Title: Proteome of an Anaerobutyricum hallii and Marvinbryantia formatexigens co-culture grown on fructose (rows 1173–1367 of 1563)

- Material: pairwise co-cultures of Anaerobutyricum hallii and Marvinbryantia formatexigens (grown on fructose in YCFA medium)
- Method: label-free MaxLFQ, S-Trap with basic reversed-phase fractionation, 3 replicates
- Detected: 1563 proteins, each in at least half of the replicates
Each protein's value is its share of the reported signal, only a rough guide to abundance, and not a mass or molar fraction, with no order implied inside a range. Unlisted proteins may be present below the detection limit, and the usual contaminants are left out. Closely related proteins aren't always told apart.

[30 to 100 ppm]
- EET58149.1, recombination factor protein RarA from Marvinbryantia formatexigens
- EET58241.1, 4Fe-4S binding domain protein from Marvinbryantia formatexigens
- EET58395.1, response regulator receiver domain protein from Marvinbryantia formatexigens
- EET58398.1, transcriptional regulator, Sir2 family from Marvinbryantia formatexigens
- EET58475.1, serine-type D-Ala-D-Ala carboxypeptidase from Marvinbryantia formatexigens
- EET58503.1, polyprenyl synthetase from Marvinbryantia formatexigens
- EET58504.1, 1-deoxy-D-xylulose-5-phosphate synthase from Marvinbryantia formatexigens
- EET58553.1, bifunctional protein FolC from Marvinbryantia formatexigens
- EET58560.1, Ppx/GppA phosphatase family protein from Marvinbryantia formatexigens
- EET58575.1, tetratricopeptide repeat protein from Marvinbryantia formatexigens
- EET58611.1, beta-lactamase from Marvinbryantia formatexigens
- EET58622.1, putative DNA gyrase, A subunit from Marvinbryantia formatexigens
- EET58625.1, hypothetical protein BRYFOR_09461 from Marvinbryantia formatexigens
- EET58726.1, hypothetical protein BRYFOR_09325 from Marvinbryantia formatexigens
- EET58764.1, ATPase family associated with various cellular activities (AAA) from Marvinbryantia formatexigens
- EET58856.1, hypothetical protein BRYFOR_09144 from Marvinbryantia formatexigens
- EET58971.1, hypothetical protein BRYFOR_09077 from Marvinbryantia formatexigens
- EET59006.1, putative hydrolase from Marvinbryantia formatexigens
- EET59121.1, ABC transporter, solute-binding protein from Marvinbryantia formatexigens
- EET59139.1, hydrolase, TatD family from Marvinbryantia formatexigens
- EET59147.1, glycosyl hydrolase family 3 N-terminal domain protein from Marvinbryantia formatexigens
- EET59150.1, hypothetical protein BRYFOR_08864 from Marvinbryantia formatexigens
- EET59194.1, apurinic endonuclease (APN1) from Marvinbryantia formatexigens
- EET59235.1, CobW/P47K family protein from Marvinbryantia formatexigens
- EET59240.1, hypothetical protein BRYFOR_08762 from Marvinbryantia formatexigens
- EET59285.1, transcriptional regulator, GntR family from Marvinbryantia formatexigens
- EET59288.1, ABC transporter, ATP-binding protein from Marvinbryantia formatexigens
- EET59308.1, ribonuclease R from Marvinbryantia formatexigens
- EET59309.1, preprotein translocase, SecG subunit from Marvinbryantia formatexigens
- EET59319.1, radical SAM domain protein from Marvinbryantia formatexigens
- EET59410.1, peptidase C26 from Marvinbryantia formatexigens
- EET59536.1, FeoA domain protein from Marvinbryantia formatexigens
- EET59557.1, hypothetical protein BRYFOR_08413 from Marvinbryantia formatexigens
- EET59580.1, adapter protein MecA 2 family protein from Marvinbryantia formatexigens
- EET59629.1, hypothetical protein BRYFOR_08487 from Marvinbryantia formatexigens
- EET59723.1, transcriptional regulator, LacI family from Marvinbryantia formatexigens
- EET59728.1, 5'-nucleotidase, C-terminal domain protein from Marvinbryantia formatexigens
- EET59730.1, YbaK/proline--tRNA ligase associated domain protein from Marvinbryantia formatexigens
- EET59754.1, cupin domain protein from Marvinbryantia formatexigens
- EET59777.1, hypothetical protein BRYFOR_08149 from Marvinbryantia formatexigens
- EET59940.1, phosphorylase family from Marvinbryantia formatexigens
- EET59990.1, condensation domain protein from Marvinbryantia formatexigens
- EET60000.1, DNA-binding helix-turn-helix protein from Marvinbryantia formatexigens
- EET60011.1, ribosome biogenesis GTPase Era from Marvinbryantia formatexigens
- EET60013.1, hypothetical protein BRYFOR_07864 from Marvinbryantia formatexigens
- EET60044.1, putative neutral zinc metallopeptidase from Marvinbryantia formatexigens
- EET60045.1, ribosomal RNA small subunit methyltransferase B from Marvinbryantia formatexigens
- EET60076.1, transglycosylase from Marvinbryantia formatexigens
- EET60078.1, YigZ family protein from Marvinbryantia formatexigens
- EET60091.1, phospholipase, patatin family from Marvinbryantia formatexigens
- EET60138.1, bacterial membrane protein YfhO from Marvinbryantia formatexigens
- EET60188.1, CHAP domain protein from Marvinbryantia formatexigens
- EET60190.1, heat-inducible transcription repressor HrcA from Marvinbryantia formatexigens
- EET60197.1, thiamine biosynthesis/tRNA modification protein ThiI from Marvinbryantia formatexigens
- EET60208.1, peptidase, U32 family from Marvinbryantia formatexigens
- EET60223.1, putative dGTPase from Marvinbryantia formatexigens
- EET60243.1, 3-phosphoshikimate 1-carboxyvinyltransferase from Marvinbryantia formatexigens
- EET60253.1, hypothetical protein BRYFOR_07813 from Marvinbryantia formatexigens
- EET60284.1, hypothetical protein BRYFOR_07844 from Marvinbryantia formatexigens
- EET60285.1, phosphopyruvate hydratase from Marvinbryantia formatexigens
- EET60304.1, 23S rRNA (uracil-5-)-methyltransferase RumA from Marvinbryantia formatexigens
- EET60307.1, DNA-binding helix-turn-helix protein from Marvinbryantia formatexigens
- EET60414.1, hypothetical protein BRYFOR_07610 from Marvinbryantia formatexigens
- EET60442.1, carbohydrate binding domain protein from Marvinbryantia formatexigens
- EET60490.1, glycosyltransferase, group 2 family protein from Marvinbryantia formatexigens
- EET60559.1, hypothetical protein BRYFOR_07377 from Marvinbryantia formatexigens
- EET60574.1, hypothetical protein BRYFOR_07392 from Marvinbryantia formatexigens
- EET60575.1, hypothetical protein BRYFOR_07393 from Marvinbryantia formatexigens
- EET60577.1, glycosyl transferase, family 2/glycosyl transferase family 8 from Marvinbryantia formatexigens
- EET60629.1, formate--tetrahydrofolate ligase from Marvinbryantia formatexigens
- EET60703.1, Respiratory-chain NADH dehydrogenase 51 Kd subunit from Marvinbryantia formatexigens
- EET60704.1, ethanolamine utilization protein EutN/carboxysome structural protein Ccml from Marvinbryantia formatexigens
- EET60716.1, ethanolamine utilization protein EutA from Marvinbryantia formatexigens
- EET60732.1, alpha-galactosidase from Marvinbryantia formatexigens
- EET60782.1, response regulator receiver domain protein from Marvinbryantia formatexigens
- EET60813.1, PDZ/DHR/GLGF domain protein from Marvinbryantia formatexigens
- EET60908.1, ATP-dependent metallopeptidase HflB from Marvinbryantia formatexigens
- EET60963.1, hydrogenase maturation GTPase HydF from Marvinbryantia formatexigens
- EET60977.1, hypothetical protein BRYFOR_07044 from Marvinbryantia formatexigens
- EET60981.1, homoserine O-succinyltransferase from Marvinbryantia formatexigens
- EET61032.1, nicotinate-nucleotide--dimethylbenzimidazole phosphoribosyltransferase from Marvinbryantia formatexigens
- EET61035.1, hypothetical protein BRYFOR_07103 from Marvinbryantia formatexigens
- EET61037.1, Holliday junction DNA helicase RuvA from Marvinbryantia formatexigens
- EET61101.1, aminoacyl-tRNA hydrolase from Marvinbryantia formatexigens
- EET61124.1, hypothetical protein BRYFOR_06769 from Marvinbryantia formatexigens
- EET61187.1, putative phosphoglycolate phosphatase, bacterial from Marvinbryantia formatexigens
- EET61198.1, branched-chain amino acid ABC transporter, permease protein from Marvinbryantia formatexigens
- EET61208.1, septum formation protein Maf from Marvinbryantia formatexigens
- EET61225.1, glycosyl hydrolase family 2, sugar binding domain protein from Marvinbryantia formatexigens
- EET61280.1, oxidoreductase, aldo/keto reductase family protein from Marvinbryantia formatexigens
- EET61519.1, Beta-eliminating lyase from Marvinbryantia formatexigens
- EET61533.1, hypothetical protein BRYFOR_06708 from Marvinbryantia formatexigens
- EET61538.1, hydrolase, HD family from Marvinbryantia formatexigens
- EET61541.1, cadmium-exporting ATPase from Marvinbryantia formatexigens
- EET61542.1, transcriptional regulator, ArsR family from Marvinbryantia formatexigens
- EET61562.1, D-tyrosyl-tRNA(Tyr) deacylase from Marvinbryantia formatexigens
- EET61577.1, septum site-determining protein MinD from Marvinbryantia formatexigens
- EET61578.1, septum site-determining protein MinC from Marvinbryantia formatexigens
- EET61584.1, FAD dependent oxidoreductase from Marvinbryantia formatexigens
- EET61588.1, DNA mismatch repair domain protein from Marvinbryantia formatexigens
- EET61589.1, DNA mismatch repair protein MutS from Marvinbryantia formatexigens
- EET61618.1, alanine racemase from Marvinbryantia formatexigens
- EET61673.1, corrinoid/iron-sulfur protein small subunit from Marvinbryantia formatexigens
- EET61685.1, acyl-phosphate glycerol 3-phosphate acyltransferase from Marvinbryantia formatexigens
- EET61692.1, ribonuclease HII from Marvinbryantia formatexigens
- EET61698.1, 16S rRNA processing protein RimM from Marvinbryantia formatexigens
- EET61706.1, RecF/RecN/SMC N-terminal domain protein from Marvinbryantia formatexigens
- EET61707.1, ribonuclease III from Marvinbryantia formatexigens
- EET61769.1, ribosomal protein S12 methylthiotransferase RimO from Marvinbryantia formatexigens
- EET61795.1, 3-dehydroquinate dehydratase, type I from Marvinbryantia formatexigens
- EET61870.1, radical SAM domain protein from Marvinbryantia formatexigens
- EET61940.1, coproporphyrinogen dehydrogenase HemZ from Marvinbryantia formatexigens
- EET61953.1, addiction module antidote protein HigA from Marvinbryantia formatexigens
- EET62011.1, hypothetical protein BRYFOR_06205 from Marvinbryantia formatexigens
- EET62016.1, putative dihydroxy-acid dehydratase from Marvinbryantia formatexigens
- EET62029.1, S-adenosylmethionine-dependent methyltransferase, YraL family from Marvinbryantia formatexigens
- EET62132.1, oligoendopeptidase F from Marvinbryantia formatexigens
- EET62177.1, ATP-grasp domain protein from Marvinbryantia formatexigens
- EET62261.1, glycosyl hydrolase, family 88 from Marvinbryantia formatexigens
- EET62319.1, 50S ribosomal protein L31 from Marvinbryantia formatexigens
- EET62320.1, hypothetical protein BRYFOR_05353 from Marvinbryantia formatexigens
- EET62332.1, hypothetical protein BRYFOR_05365 from Marvinbryantia formatexigens
- EET62336.1, hypothetical protein BRYFOR_05369 from Marvinbryantia formatexigens
- EET62353.1, hypothetical protein BRYFOR_05386 from Marvinbryantia formatexigens
- EET62448.1, hypothetical protein BRYFOR_05483 from Marvinbryantia formatexigens
- EET62519.1, ATPase/histidine kinase/DNA gyrase B/HSP90 domain protein from Marvinbryantia formatexigens
- EET62524.1, uracil-DNA glycosylase from Marvinbryantia formatexigens
- EET62529.1, uridine kinase from Marvinbryantia formatexigens
- EET62610.1, Cof-like hydrolase from Marvinbryantia formatexigens
- EET62614.1, tetratricopeptide repeat protein from Marvinbryantia formatexigens
- EET62652.1, putative N-acetylneuraminate lyase from Marvinbryantia formatexigens
- EET62727.1, ABC transporter, solute-binding protein from Marvinbryantia formatexigens
- EET62800.1, EDD domain protein, DegV family from Marvinbryantia formatexigens
- EET62823.1, tetratricopeptide repeat protein from Marvinbryantia formatexigens
- EET62874.1, ABC transporter, ATP-binding protein from Marvinbryantia formatexigens
- EET62906.1, efflux transporter, RND family, MFP subunit from Marvinbryantia formatexigens
- EET62950.1, glycerate kinase from Marvinbryantia formatexigens
- EET62961.1, hypothetical protein BRYFOR_05312 from Marvinbryantia formatexigens
- WP_005349917.1, sodium ion-translocating decarboxylase subunit beta from Anaerobutyricum hallii
- WP_021906208.1, ferrous iron transport protein A from Anaerobutyricum hallii
- WP_021907325.1, NAD-dependent protein deacylase from Anaerobutyricum hallii
- WP_021908341.1, threonylcarbamoyl-AMP synthase from Anaerobutyricum hallii
- WP_055297959.1, PH domain-containing protein from Anaerobutyricum hallii
- WP_096238845.1, fumarate hydratase from Anaerobutyricum hallii
- WP_096238979.1, hydroxymethylbilane synthase from Anaerobutyricum hallii
- WP_096239014.1, methylenetetrahydrofolate reductase from Anaerobutyricum hallii
- WP_096239056.1, iron-containing alcohol dehydrogenase from Anaerobutyricum hallii
- WP_096239060.1, UDP-N-acetylmuramate dehydrogenase from Anaerobutyricum hallii
- WP_096239099.1, histidinol-phosphate transaminase from Anaerobutyricum hallii
- WP_096239106.1, TPM domain-containing protein from Anaerobutyricum hallii
- WP_096239110.1, DegV family protein from Anaerobutyricum hallii
- WP_096239184.1, ABC transporter permease from Anaerobutyricum hallii
- WP_096239212.1, L(+)-tartrate dehydratase subunit beta from Anaerobutyricum hallii
- WP_096239213.1, AAA family ATPase from Anaerobutyricum hallii
- WP_096239259.1, AAA family ATPase from Anaerobutyricum hallii
- WP_096239285.1, 23S rRNA (adenine(2503)-C(2))-methyltransferase RlmN from Anaerobutyricum hallii
- WP_096239300.1, serine/threonine transporter SstT from Anaerobutyricum hallii
- WP_096239357.1, NUDIX hydrolase from Anaerobutyricum hallii
- WP_096239365.1, endopeptidase La from Anaerobutyricum hallii
- WP_096239408.1, pyridoxamine kinase from Anaerobutyricum hallii
- WP_096239412.1, DNA helicase PcrA from Anaerobutyricum hallii
- WP_096239436.1, ABC-F type ribosomal protection protein from Anaerobutyricum hallii
- WP_096239439.1, aminotransferase class I/II-fold pyridoxal phosphate-dependent enzyme from Anaerobutyricum hallii
- WP_096239454.1, NADH-quinone oxidoreductase subunit NuoF from Anaerobutyricum hallii
- WP_096239544.1, trigger factor from Anaerobutyricum hallii
- WP_096239570.1, thioether cross-link-forming SCIFF peptide maturase from Anaerobutyricum hallii
- WP_096239592.1, ATP phosphoribosyltransferase regulatory subunit from Anaerobutyricum hallii
- WP_096239594.1, phosphoribosyl-AMP cyclohydrolase from Anaerobutyricum hallii
- WP_096239609.1, hypothetical protein from Anaerobutyricum hallii
- WP_096239802.1, NAD(+)/NADH kinase from Anaerobutyricum hallii
- WP_096239865.1, dihydropteroate synthase from Anaerobutyricum hallii
- WP_096240016.1, LPXTG cell wall anchor domain-containing protein from Anaerobutyricum hallii
- WP_096240322.1, TIGR03960 family B12-binding radical SAM protein from Anaerobutyricum hallii
- WP_096240404.1, 50S ribosomal protein L11 methyltransferase from Anaerobutyricum hallii
- WP_096240501.1, shikimate kinase from Anaerobutyricum hallii
- WP_096240579.1, tRNA 4-thiouridine(8) synthase ThiI from Anaerobutyricum hallii
- WP_096240744.1, 3-dehydroquinate synthase from Anaerobutyricum hallii
- WP_096240853.1, UDP-glucose--hexose-1-phosphate uridylyltransferase from Anaerobutyricum hallii
- WP_096240911.1, NAD(+) synthase from Anaerobutyricum hallii
- WP_096240963.1, hypothetical protein from Anaerobutyricum hallii
- WP_096240967.1, ATP-dependent metallopeptidase FtsH/Yme1/Tma family protein from Anaerobutyricum hallii
- WP_096241002.1 from Anaerobutyricum hallii
- WP_096241094.1, hypothetical protein from Anaerobutyricum hallii
- WP_096241102.1, FAD-dependent oxidoreductase from Anaerobutyricum hallii
- WP_096241172.1, galactoside ABC transporter permease from Anaerobutyricum hallii
- WP_096241187.1, oligopeptide transporter, OPT family from Anaerobutyricum hallii
- WP_096241265.1, hypothetical protein from Anaerobutyricum hallii
- WP_096241277.1, asparagine--tRNA ligase from Anaerobutyricum hallii
- WP_096241376.1, aminoacyl-tRNA hydrolase from Anaerobutyricum hallii
- WP_096241391.1, ATP synthase F1 subunit epsilon from Anaerobutyricum hallii
- WP_096241396.1, hypothetical protein from Anaerobutyricum hallii
- WP_096241406.1, 4-alpha-glucanotransferase from Anaerobutyricum hallii
- WP_096241445.1, DUF1002 domain-containing protein from Anaerobutyricum hallii
- WP_096241517.1, tRNA preQ1(34) S-adenosylmethionine ribosyltransferase-isomerase QueA from Anaerobutyricum hallii
- WP_123864884.1, ATP-dependent zinc metalloprotease FtsH from Anaerobutyricum hallii